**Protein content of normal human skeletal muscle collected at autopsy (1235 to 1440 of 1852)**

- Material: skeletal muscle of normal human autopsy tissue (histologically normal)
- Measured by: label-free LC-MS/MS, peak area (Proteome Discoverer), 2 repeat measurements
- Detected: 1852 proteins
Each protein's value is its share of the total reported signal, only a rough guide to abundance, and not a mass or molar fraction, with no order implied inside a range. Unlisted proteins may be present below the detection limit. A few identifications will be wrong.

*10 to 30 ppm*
gene,protein
ABCC6,ATP-binding cassette sub-family C member 6
ABCF1,ATP-binding cassette sub-family F member 1
ABLIM1,Actin-binding LIM protein 1
ABLIM2,Actin-binding LIM protein 2
ACHE,Acetylcholinesterase
ACTR2,Actin-related protein 2
ADIRF,Adipogenesis regulatory factor
AFG2A,ATPase family gene 2 protein homolog A
AGT,Angiotensinogen
ALAD,Delta-aminolevulinic acid dehydratase
AP1B1,AP-1 complex subunit beta-1
AP2B1,AP-2 complex subunit beta
APOBEC2,C->U-editing enzyme APOBEC-2
APOOL,MICOS complex subunit MIC27
ARIH1,E3 ubiquitin-protein ligase ARIH1
ARL3,ADP-ribosylation factor-like protein 3
ARPC1A,Actin-related protein 2/3 complex subunit 1A
ARPC2,Actin-related protein 2/3 complex subunit 2
ARPC4,Actin-related protein 2/3 complex subunit 4
ART3,Ecto-ADP-ribosyltransferase 3
ASPN,Asporin
ATL2,Atlastin-2
ATOX1,Copper transport protein ATOX1
AUH,"Methylglutaconyl-CoA hydratase, mitochondrial"
BLVRA,Biliverdin reductase A
CBX3,Chromobox protein homolog 3
CD47,Leukocyte surface antigen CD47
CDKN1B,Cyclin-dependent kinase inhibitor 1B
CILP,Cartilage intermediate layer protein 1
CLIC4,Chloride intracellular channel protein 4
CMPK1,UMP-CMP kinase
CMYA5,Cardiomyopathy-associated protein 5
CNPY2,Protein canopy homolog 2
COA4,"Cytochrome c oxidase assembly factor 4 homolog, mitochondrial"
COA6,Cytochrome c oxidase assembly factor 6 homolog
COL18A1,Collagen alpha-1(XVIII) chain
COL4A1,Collagen alpha-1(IV) chain
COL4A2,Collagen alpha-2(IV) chain
COPS2,COP9 signalosome complex subunit 2
COPS5,COP9 signalosome complex subunit 5
COQ5,"2-methoxy-6-polyprenyl-1,4-benzoquinol methylase, mitochondrial"
CPNE3,Copine-3
CRK,Adapter molecule crk
CSDE1,Cold shock domain-containing protein E1
CUL4A,Cullin-4A
DBT,"Lipoamide acyltransferase component of branched-chain alpha-keto acid dehydrogenase complex, mitochondrial"
DDX19A,ATP-dependent RNA helicase DDX19A
DENR,Density-regulated protein
DHRS7C,Dehydrogenase/reductase SDR family member 7C
ECHDC2,"Enoyl-CoA hydratase domain-containing protein 2, mitochondrial"
EIF4G1,Eukaryotic translation initiation factor 4 gamma 1
EIF5B,Eukaryotic translation initiation factor 5B
ELAVL1,ELAV-like protein 1
ERAP1,Endoplasmic reticulum aminopeptidase 1
ESYT1,Extended synaptotagmin-1
FKBP4,Peptidyl-prolyl cis-trans isomerase FKBP4
FLOT2,Flotillin-2
FUS,RNA-binding protein FUS
GAA,Lysosomal alpha-glucosidase
GART,Trifunctional purine biosynthetic protein adenosine-3
GBP1,Guanylate-binding protein 1
GLRX5,"Glutaredoxin-related protein 5, mitochondrial"
GPD2,"Glycerol-3-phosphate dehydrogenase, mitochondrial"
GPX4,Phospholipid hydroperoxide glutathione peroxidase GPX4
GRPEL1,"GrpE protein homolog 1, mitochondrial"
GSPT1,Eukaryotic peptide chain release factor GTP-binding subunit ERF3A
GSTZ1,Maleylacetoacetate isomerase
HMGB2,High mobility group protein B2
HNRNPU,Heterogeneous nuclear ribonucleoprotein U
HRG,Histidine-rich glycoprotein
IGFN1,Immunoglobulin-like and fibronectin type III domain-containing protein 1
IGKV3-20,Immunoglobulin kappa variable 3-20
ILF3,Interleukin enhancer-binding factor 3
IPO5,Importin-5
ISCA2,"Iron-sulfur cluster assembly 2 homolog, mitochondrial"
ISOC1,Isochorismatase domain-containing protein 1
ITGB1BP2,Integrin beta-1-binding protein 2
JPH1,Junctophilin-1
KCTD16,BTB/POZ domain-containing protein KCTD16
KHSRP,Far upstream element-binding protein 2
KIT,Mast/stem cell growth factor receptor Kit
KLHL31,Kelch-like protein 31
KRT2,"Keratin, type II cytoskeletal 2 epidermal"
LACTB2,Endoribonuclease LACTB2
LAMTOR1,Ragulator complex protein LAMTOR1
LETM1,Mitochondrial proton/calcium exchanger protein
LMNB1,Lamin-B1
LPP,Lipoma-preferred partner
LRPAP1,Alpha-2-macroglobulin receptor-associated protein
LSS,Lanosterol synthase
LYRM7,Complex III assembly factor LYRM7
MAN2C1,Alpha-mannosidase 2C1
MAP1LC3A,Microtubule-associated protein 1 light chain 3 alpha
MAP1LC3B2,Microtubule-associated protein 1 light chain 3 beta 2
MAVS,Mitochondrial antiviral-signaling protein
MCTS1,Malignant T-cell-amplified sequence 1
METAP2,Methionine aminopeptidase 2
MOB4,MOB-like protein phocein
MPDZ,Multiple PDZ domain protein
MSRB2,"Methionine-R-sulfoxide reductase B2, mitochondrial"
MTDH,Protein LYRIC
NAPG,Gamma-soluble NSF attachment protein
NARS1,"Asparagine--tRNA ligase, cytoplasmic"
NCEH1,Neutral cholesterol ester hydrolase 1
NEXN,Nexilin
NHLRC2,NHL repeat-containing protein 2
NIBAN1,Protein Niban 1
NPLOC4,Nuclear protein localization protein 4 homolog
NUDCD2,NudC domain-containing protein 2
NUDT11,Diphosphoinositol polyphosphate phosphohydrolase 3-beta
NUDT3,Diphosphoinositol polyphosphate phosphohydrolase 1
NUDT4,Diphosphoinositol polyphosphate phosphohydrolase 2
OXSR1,Serine/threonine-protein kinase OSR1
PADI4,Protein-arginine deiminase type-4
PAIP1,Polyadenylate-binding protein-interacting protein 1
PCBD2,Pterin-4-alpha-carbinolamine dehydratase 2
PCCA,"Propionyl-CoA carboxylase alpha chain, mitochondrial"
PDGFRA,Platelet-derived growth factor receptor alpha
PDGFRB,Platelet-derived growth factor receptor beta
PDK4,"[Pyruvate dehydrogenase (acetyl-transferring)] kinase isozyme 4, mitochondrial"
PERM1,PGC-1 and ERR-induced regulator in muscle protein 1
PFDN5,Prefoldin subunit 5
PGLS,6-phosphogluconolactonase
PGRMC2,Membrane-associated progesterone receptor component 2
PIN1,Peptidyl-prolyl cis-trans isomerase NIMA-interacting 1
PLIN2,Perilipin-2
PMPCA,Mitochondrial-processing peptidase subunit alpha
PPM1A,Protein phosphatase 1A
PPP2R2A,Serine/threonine-protein phosphatase 2A 55 kDa regulatory subunit B alpha isoform
PPP2R2D,Serine/threonine-protein phosphatase 2A 55 kDa regulatory subunit B delta isoform
PPP4C,Serine/threonine-protein phosphatase 4 catalytic subunit
PRKAA2,5'-AMP-activated protein kinase catalytic subunit alpha-2
PRMT1,Protein arginine N-methyltransferase 1
PROB1,Proline-rich basic protein 1
PROCR,Endothelial protein C receptor
PRPSAP1,Phosphoribosyl pyrophosphate synthase-associated protein 1
PSMD12,26S proteasome non-ATPase regulatory subunit 12
PSME2,Proteasome activator complex subunit 2
PTCD3,Small ribosomal subunit protein mS39
PTMS,Parathymosin
PTPN11,Tyrosine-protein phosphatase non-receptor type 11
QARS1,Glutamine--tRNA ligase
QNG1,Queuosine 5'-phosphate N-glycosylase/hydrolase
RAB11B,Ras-related protein Rab-11B
RABGGTA,Geranylgeranyl transferase type-2 subunit alpha
RAP1BL,Ras-related protein Rap-1b-like protein
RNF123,E3 ubiquitin-protein ligase RNF123
RPL10A,Large ribosomal subunit protein uL1
RPL35A,Large ribosomal subunit protein eL33
RPL3L,Ribosomal protein uL3-like
RPS21,Small ribosomal subunit protein eS21
RPS4Y1,"Small ribosomal subunit protein eS4, Y isoform 1"
RSU1,Ras suppressor protein 1
RUVBL1,RuvB-like 1
RYR3,Ryanodine receptor 3
SARS1,"Serine--tRNA ligase, cytoplasmic"
SCRN2,Secernin-2
SELENOF,Selenoprotein F
SERPINH1,Serpin H1
SHMT1,"Serine hydroxymethyltransferase, cytosolic"
SNRPD3,Small nuclear ribonucleoprotein Sm D3
SPRYD4,SPRY domain-containing protein 4
SRM,Spermidine synthase
SRSF4,Serine/arginine-rich splicing factor 4
STUB1,E3 ubiquitin-protein ligase CHIP
SUGT1,Protein SGT1 homolog
SUOX,"Sulfite oxidase, mitochondrial"
SYNE2,Nesprin-2
TAF15,TATA-binding protein-associated factor 2N
TANGO2,Transport and Golgi organization protein 2 homolog
TIGAR,"Fructose-2,6-bisphosphatase TIGAR"
TLK1,Serine/threonine-protein kinase tousled-like 1
TMLHE,"Trimethyllysine dioxygenase, mitochondrial"
TMX4,Thioredoxin-related transmembrane protein 4
UBA3,NEDD8-activating enzyme E1 catalytic subunit
UBE4A,Ubiquitin conjugation factor E4 A
UBQLN4,Ubiquilin-4
UGGT1,UDP-glucose:glycoprotein glucosyltransferase 1
USP15,Ubiquitin carboxyl-terminal hydrolase 15
VAT1,Synaptic vesicle membrane protein VAT-1 homolog
VBP1,Prefoldin subunit 3
VPS4A,Vacuolar protein sorting-associated protein 4A
VTA1,Vacuolar protein sorting-associated protein VTA1 homolog
VWF,von Willebrand factor
XIRP2,Xin actin-binding repeat-containing protein 2
YBX1,Y-box-binding protein 1

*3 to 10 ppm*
symbol,protein
APOC3,Apolipoprotein C-III
CUL1,Cullin-1
CYB5B,Cytochrome b5 type B
DHCR24,Delta(24)-sterol reductase
EIF4G2,Eukaryotic translation initiation factor 4 gamma 2
FERMT2,Fermitin family homolog 2
GBP2,Guanylate-binding protein 2
HNRNPLL,Heterogeneous nuclear ribonucleoprotein L-like
LSM8,U6 snRNA-associated Sm-like protein LSm8
MAP2K6,Dual specificity mitogen-activated protein kinase kinase 6
MYOC,Myocilin
NIT1,Deaminated glutathione amidase
NUCB1,Nucleobindin-1
NUCKS1,Nuclear ubiquitous casein and cyclin-dependent kinase substrate 1
PSMD7,26S proteasome non-ATPase regulatory subunit 7
RPL37A,Large ribosomal subunit protein eL43
RPN2,Dolichyl-diphosphooligosaccharide--protein glycosyltransferase subunit 2
SIL1,Nucleotide exchange factor SIL1
SPEG,Striated muscle preferentially expressed protein kinase
SRSF3,Serine/arginine-rich splicing factor 3